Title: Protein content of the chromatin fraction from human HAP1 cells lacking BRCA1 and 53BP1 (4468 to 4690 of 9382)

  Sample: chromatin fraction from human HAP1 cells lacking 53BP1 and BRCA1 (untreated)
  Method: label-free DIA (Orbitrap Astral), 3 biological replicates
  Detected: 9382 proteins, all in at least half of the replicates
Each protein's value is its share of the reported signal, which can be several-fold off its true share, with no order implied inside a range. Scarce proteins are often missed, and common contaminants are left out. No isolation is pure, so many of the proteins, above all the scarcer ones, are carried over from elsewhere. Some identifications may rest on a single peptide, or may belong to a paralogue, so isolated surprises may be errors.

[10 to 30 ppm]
symbol,protein name,annotated in
ABCD1,ATP-binding cassette sub-family D member 1,peroxisome and mitochondrion
ABRAXAS2,BRISC complex subunit Abraxas 2,cytoplasm and nucleus
ACADS,"Short-chain specific acyl-CoA dehydrogenase, mitochondrial",mitochondrion
ACOT8,Acyl-coenzyme A thioesterase 8,peroxisome
ACP2,Lysosomal acid phosphatase,lysosome
ACTR5,Actin-related protein 5,nucleus and cytoplasm
ACTR8,Actin-related protein 8,nucleus and chromosome
AHCYL2,Adenosylhomocysteinase 3,cytoplasm and microsome
ALG6,"Dolichyl pyrophosphate Man9GlcNAc2 alpha-1,3-glucosyltransferase",endoplasmic reticulum
ANAPC2,Anaphase-promoting complex subunit 2,
ANXA4,Annexin A4,zymogen granule membrane
ARFGEF1,Brefeldin A-inhibited guanine nucleotide-exchange protein 1,cytoplasm and perinuclear region
ARHGAP4,Rho GTPase-activating protein 4,cytoplasm
ARHGEF12,Rho guanine nucleotide exchange factor 12,cytoplasm and membrane
ARL15,ADP-ribosylation factor-like protein 15,
ATAD3A,ATPase family AAA domain-containing protein 3A,mitochondrion
ATG16L1,Autophagy-related protein 16-1,cytoplasm and preautophagosomal structure membrane
ATP11B,Phospholipid-transporting ATPase IF,recycling endosome membrane and early endosome
ATP2B1,Plasma membrane calcium-transporting ATPase 1,cell membrane and basolateral cell membrane
ATP5MK,"ATP synthase F(0) complex subunit k, mitochondrial",mitochondrion
BEND3,BEN domain-containing protein 3,nucleus and nucleolus
BID,BH3-interacting domain death agonist,cytoplasm and mitochondrion
BPGM,Bisphosphoglycerate mutase,
C11orf54,Ester hydrolase C11orf54,nucleus and cytoplasm
C1orf174,UPF0688 protein C1orf174,nucleus
CAMSAP1,Calmodulin-regulated spectrin-associated protein 1,cytoplasm and cytoskeleton
CASP8,Caspase-8,cytoplasm and nucleus
CCDC167,Coiled-coil domain-containing protein 167,membrane
CCDC85C,Coiled-coil domain-containing protein 85C,cell junction and tight junction
CDH2,Cadherin-2,cell membrane and sarcolemma
CDK16,Cyclin-dependent kinase 16,cytoplasm and cytoplasmic vesicle
CDKN2AIPNL,CDKN2AIP N-terminal-like protein,
CDS2,Phosphatidate cytidylyltransferase 2,endoplasmic reticulum
CEP250,Centrosome-associated protein CEP250,cytoplasm and perinuclear region
CEP97,Centrosomal protein of 97 kDa,cytoplasm and cytoskeleton
CHD2,Chromodomain-helicase-DNA-binding protein 2,nucleus
CHD7,Chromodomain-helicase-DNA-binding protein 7,nucleus and nucleolus
CHID1,Chitinase domain-containing protein 1,secreted and lysosome
CLGN,Calmegin,endoplasmic reticulum
CNOT11,CCR4-NOT transcription complex subunit 11,cytoplasm and nucleus
CNOT7,CCR4-NOT transcription complex subunit 7,nucleus and cytoplasm
COG5,Conserved oligomeric Golgi complex subunit 5,cytoplasm and cytosol
COQ5,"2-methoxy-6-polyprenyl-1,4-benzoquinol methylase, mitochondrial",mitochondrion
DBT,"Lipoamide acyltransferase component of branched-chain alpha-keto acid dehydrogenase complex, mitochondrial",mitochondrion
DCAF1,DDB1- and CUL4-associated factor 1,cytoplasm and nucleus
DECR2,"Peroxisomal 2,4-dienoyl-CoA reductase [(3E)-enoyl-CoA-producing]",peroxisome
DMAC2L,"ATP synthase subunit s, mitochondrial",mitochondrion
DNAJB14,DnaJ homolog subfamily B member 14,endoplasmic reticulum and nucleus
DNM3,Dynamin-3,cytoplasm and cytoskeleton
DOCK9,Dedicator of cytokinesis protein 9,endomembrane system
DSN1,Kinetochore-associated protein DSN1 homolog,nucleus and chromosome
DTNA,Dystrobrevin alpha,cytoplasm and synapse
DTNB/DTNA,Dystrobrevin beta,cytoplasm and postsynaptic density
DVL3,Segment polarity protein dishevelled homolog DVL-3,cytoplasm
EIF2AK4,eIF-2-alpha kinase GCN2,cytoplasm
EML1,Echinoderm microtubule-associated protein-like 1,cytoplasm and perinuclear region
ERCC2,General transcription and DNA repair factor IIH helicase subunit XPD,nucleus and cytoplasm
EYA3,Protein phosphatase EYA3,cytoplasm and nucleus
FAM111B,Serine protease FAM111B,
FAT1,Protocadherin Fat 1,cell membrane and nucleus
FHL3,Four and a half LIM domains protein 3,nucleus and cytoplasm
FTSJ1,tRNA (cytidine(32)/guanosine(34)-2'-O)-methyltransferase,cytoplasm and nucleus
GABPA,GA-binding protein alpha chain,nucleus
GCHFR,GTP cyclohydrolase 1 feedback regulatory protein,nucleus and cytoplasm
GGA1,ADP-ribosylation factor-binding protein GGA1,Golgi and endosome membrane
GHDC,GH3 domain-containing protein,endoplasmic reticulum and nucleus
GID8,Glucose-induced degradation protein 8 homolog,cytoplasm and nucleus
GLE1,mRNA export factor GLE1,nucleus and cytoplasm
GM2A,Ganglioside GM2 activator,lysosome
GNA13,Guanine nucleotide-binding protein subunit alpha-13,cell membrane and melanosome
GNAQ,Guanine nucleotide-binding protein G(q) subunit alpha,cell membrane and Golgi
GNG5,Guanine nucleotide-binding protein G(I)/G(S)/G(O) subunit gamma-5,cell membrane
GNPAT,Dihydroxyacetone phosphate acyltransferase,peroxisome
GNPDA2,Glucosamine-6-phosphate deaminase 2,cytoplasm
GON7,EKC/KEOPS complex subunit GON7,nucleus
GOSR1,Golgi SNAP receptor complex member 1,Golgi
GPATCH4,G patch domain-containing protein 4,
GPS2,G protein pathway suppressor 2,nucleus and mitochondrion
GRPEL2,"GrpE protein homolog 2, mitochondrial",mitochondrion
GSTCD,Glutathione S-transferase C-terminal domain-containing protein,cytoplasm
HARS2,"Histidine--tRNA ligase, mitochondrial",mitochondrion
HDHD3,Haloacid dehalogenase-like hydrolase domain-containing protein 3,
HERC1,Probable E3 ubiquitin-protein ligase HERC1,membrane and cytoplasm
HIP1R,Huntingtin-interacting protein 1-related protein,cytoplasm and perinuclear region
HMBOX1,Homeobox-containing protein 1,nucleus and cytoplasm
HOMER1,Homer protein homolog 1,cytoplasm and postsynaptic density
HOOK3,Protein Hook homolog 3,cytoplasm and cytoskeleton
HRAS,GTPase HRas,cell membrane and Golgi
HTT,Huntingtin,cytoplasm and nucleus
ING5,Inhibitor of growth protein 5,nucleus and chromosome
INTS15,Integrator complex subunit 15,nucleus and chromosome
INTS2,Integrator complex subunit 2,nucleus and cytoplasm
ISCA1,"Iron-sulfur cluster assembly 1 homolog, mitochondrial",mitochondrion
ITGA6,Integrin alpha-6,cell membrane
ITSN2,Intersectin-2,cytoplasm
KIAA1671,Uncharacterized protein KIAA1671,
KLC3,Kinesin light chain 3,cytoplasm and cytoskeleton
L3MBTL2,Lethal(3)malignant brain tumor-like protein 2,nucleus
LENG8,Leukocyte receptor cluster member 8,
LLGL1,Lethal(2) giant larvae protein homolog 1,early endosome membrane and Golgi
LLPH,Protein LLP homolog,nucleus and nucleolus
LUZP1,Leucine zipper protein 1,cytoplasm and cytoskeleton
MAD2L1BP,MAD2L1-binding protein,nucleus and cytoplasm
MAP3K3/MAP3K2,Mitogen-activated protein kinase kinase kinase 3,
MAP7,Ensconsin,cytoplasm and perinuclear region
MAPK12,Mitogen-activated protein kinase 12,cytoplasm and nucleus
MCFD2,Multiple coagulation factor deficiency protein 2,endoplasmic reticulum and Golgi
MCM10,Protein MCM10 homolog,nucleus
MED12L/MED12,Mediator of RNA polymerase II transcription subunit 12-like protein,nucleus
MED14,Mediator of RNA polymerase II transcription subunit 14,nucleus
MED20,Mediator of RNA polymerase II transcription subunit 20,nucleus
MED27,Mediator of RNA polymerase II transcription subunit 27,nucleus
MED4,Mediator of RNA polymerase II transcription subunit 4,nucleus
MEX3A/MEX3C/MEX3B/…,RNA-binding protein MEX3A,cytoplasm and nucleus
MKLN1,Muskelin,cytoplasm and cytosol
MON1A,Vacuolar fusion protein MON1 homolog A,
MRPL24,Large ribosomal subunit protein uL24m,mitochondrion
MSRB2,"Methionine-R-sulfoxide reductase B2, mitochondrial",mitochondrion
MTFR1,Mitochondrial fission regulator 1,mitochondrion
MTG1,Mitochondrial ribosome-associated GTPase 1,mitochondrion
MTMR6,"Phosphatidylinositol-3,5-bisphosphate 3-phosphatase MTMR6",cytoplasm and endoplasmic reticulum
MTMR9,Myotubularin-related protein 9,cytoplasm and cell projection
MTNAP1,Mitochondrial nucleoid-associated protein 1,mitochondrion
MVK,Mevalonate kinase,cytoplasm and peroxisome
MYLK3,Myosin light chain kinase 3,cytoplasm
MYO5A,Unconventional myosin-Va,
NAGLU,Alpha-N-acetylglucosaminidase,lysosome
NDEL1/NDE1,Nuclear distribution protein nudE-like 1,cytoplasm and cytoskeleton
NDUFS4,"NADH dehydrogenase [ubiquinone] iron-sulfur protein 4, mitochondrial",mitochondrion
NFKB1,Nuclear factor NF-kappa-B p105 subunit,cytoplasm and nucleus
NKX2-1/NKX2-4,Homeobox protein Nkx-2.1,nucleus
NT5C2,Cytosolic purine 5'-nucleotidase,cytoplasm and cytosol
NUBPL,Iron-sulfur cluster transfer protein NUBPL,mitochondrion
OARD1,ADP-ribose glycohydrolase OARD1,nucleus and nucleoplasm
OBSL1,Obscurin-like protein 1,cytoplasm and cytoskeleton
OIP5,Protein Mis18-beta,nucleus and chromosome
OPLAH,5-oxoprolinase,cytoplasm and cytosol
PALMD,Palmdelphin,cytoplasm and cell projection
PEX1,Peroxisomal ATPase PEX1,cytoplasm and cytosol
PFDN1,Prefoldin subunit 1,
PHKA1,"Phosphorylase b kinase regulatory subunit alpha, skeletal muscle isoform",cell membrane
PIGA,Phosphatidylinositol N-acetylglucosaminyltransferase subunit A,endoplasmic reticulum
PIP5K1C/PIP5K1A,Phosphatidylinositol 4-phosphate 5-kinase type-1 gamma,cell membrane and endomembrane system
POMGNT2,"Protein O-linked-mannose beta-1,4-N-acetylglucosaminyltransferase 2",endoplasmic reticulum
PRKRIP1,PRKR-interacting protein 1,nucleus and nucleolus
PTPMT1,Phosphatidylglycerophosphatase and protein-tyrosine phosphatase 1,mitochondrion
PVR,Poliovirus receptor,cell membrane and secreted
PYCR3,Pyrroline-5-carboxylate reductase 3,cytoplasm
Q6ZSR9,Uncharacterized protein FLJ45252,
RAB15,Ras-related protein Rab-15,cell membrane
RAB27A,Ras-related protein Rab-27A,membrane and melanosome
RABIF,Guanine nucleotide exchange factor MSS4,
RAP2B,Ras-related protein Rap-2b,recycling endosome membrane
RBM33,RNA-binding protein 33,nucleus and cytoplasm
RCCD1,RCC1 domain-containing protein 1,chromosome
REPS2/REPS1,RalBP1-associated Eps domain-containing protein 2,cytoplasm
RMI1,RecQ-mediated genome instability protein 1,nucleus
RNF170,E3 ubiquitin-protein ligase RNF170,endoplasmic reticulum
RPAP1,RNA polymerase II-associated protein 1,nucleus
RPP14,Ribonuclease P protein subunit p14,nucleus and nucleolus
RPTOR,Regulatory-associated protein of mTOR,lysosome and cytoplasm
RRP7A,Ribosomal RNA-processing protein 7 homolog A,nucleus and nucleolus
RSBN1L,Lysine-specific demethylase RSBN1L,nucleus
SALL2,Sal-like protein 2,nucleus
SC5D,Lathosterol oxidase,endoplasmic reticulum
SELENOT,Thioredoxin reductase-like selenoprotein T,endoplasmic reticulum
SERF2,Small EDRK-rich factor 2,
SIRT2,NAD-dependent protein deacetylase sirtuin-2,nucleus and cytoplasm
SKA2,Spindle and kinetochore-associated protein 2,cytoplasm and cytoskeleton
SLC30A6,Zinc transporter 6,Golgi
SLC35A1,CMP-sialic acid transporter,Golgi
SLC38A1,Sodium-coupled neutral amino acid symporter 1,cell membrane
SLC39A10,Zinc transporter ZIP10,cell membrane and apical cell membrane
SLC43A2,Large neutral amino acids transporter small subunit 4,cell membrane and basolateral cell membrane
SMIM26,Small integral membrane protein 26,mitochondrion
SNF8,Vacuolar-sorting protein SNF8,cytoplasm and endosome membrane
SNX18,Sorting nexin-18,endomembrane system and endosome membrane
SPAG5,Sperm-associated antigen 5,cytoplasm and cytoskeleton
SRGAP2,SLIT-ROBO Rho GTPase-activating protein 2,cell membrane and cell projection
STARD10,START domain-containing protein 10,cell projection and cilium
TARBP2,RISC-loading complex subunit TARBP2,cytoplasm and perinuclear region
TBC1D8B,TBC1 domain family member 8B,cytoplasm and cytosol
TIMM17B,Mitochondrial import inner membrane translocase subunit Tim17-B,mitochondrion
TIPIN,TIMELESS-interacting protein,cytoplasm and nucleus
TLCD3A,TLC domain-containing protein 3A,cell membrane
TLK2/TLK1,Serine/threonine-protein kinase tousled-like 2,nucleus and nucleoplasm
TMED2,Transmembrane emp24 domain-containing protein 2,cytoplasmic vesicle membrane and cytoplasmic vesicle
TOLLIP,Toll-interacting protein,cytoplasm and endosome
TOPBP1,DNA topoisomerase 2-binding protein 1,nucleus and chromosome
TRANK1,TPR and ankyrin repeat-containing protein 1,
TRAPPC11,Trafficking protein particle complex subunit 11,Golgi
TRAPPC6B,Trafficking protein particle complex subunit 6B,Golgi and endoplasmic reticulum
TRIQK,Triple QxxK/R motif-containing protein,endoplasmic reticulum
TRMT1,tRNA (guanine(26)-N(2))-dimethyltransferase,mitochondrion and nucleus
TRMT11,tRNA (guanine(10)-N(2))-methyltransferase TRMT11,cytoplasm
TRMT61A,tRNA (adenine(58)-N(1))-methyltransferase catalytic subunit TRMT61A,nucleus
TTBK2,Tau-tubulin kinase 2,cell projection and cilium
TTI1,TELO2-interacting protein 1 homolog,cytoplasm
TTI2,TELO2-interacting protein 2,
TUBGCP3,Gamma-tubulin complex component 3,cytoplasm and cytoskeleton
TUSC2,Tumor suppressor candidate 2,
TUT1,Speckle targeted PIP5K1A-regulated poly(A) polymerase,nucleus and nucleolus
TXNL4A,Thioredoxin-like protein 4A,nucleus
UACA,Uveal autoantigen with coiled-coil domains and ankyrin repeats,nucleus and cytoplasm
URI1,Unconventional prefoldin RPB5 interactor 1,nucleus and cytoplasm
USP17L5/USP17L15/USP17L24,Ubiquitin carboxyl-terminal hydrolase 17-like protein 5,nucleus and endoplasmic reticulum
USP36,Ubiquitin carboxyl-terminal hydrolase 36,nucleus and nucleolus
VPS51,Vacuolar protein sorting-associated protein 51 homolog,Golgi and recycling endosome
VRK3,Serine/threonine-protein kinase VRK3,nucleus and cytoplasm
VTI1A,Vesicle transport through interaction with t-SNAREs homolog 1A,cytoplasmic vesicle and Golgi
WASH3P/WASH2P,Putative WAS protein family homolog 3,early endosome and early endosome membrane
WASHC3,WASH complex subunit 3,early endosome
WWC2,Protein WWC2,cytoplasm and cytosol
XRCC4,DNA repair protein XRCC4,nucleus and chromosome
ZBTB25,Zinc finger and BTB domain-containing protein 25,nucleus
ZC3H7A,Zinc finger CCCH domain-containing protein 7A,nucleus
ZC3H7B,Zinc finger CCCH domain-containing protein 7B,nucleus
ZC3H8,Zinc finger CCCH domain-containing protein 8,nucleus
ZNF148,Zinc finger protein 148,nucleus
ZNF24,Zinc finger protein 24,nucleus
ZNF292,Zinc finger protein 292,nucleus
ZYG11B,Protein zyg-11 homolog B,cytoplasm
ZZEF1,Zinc finger ZZ-type and EF-hand domain-containing protein 1,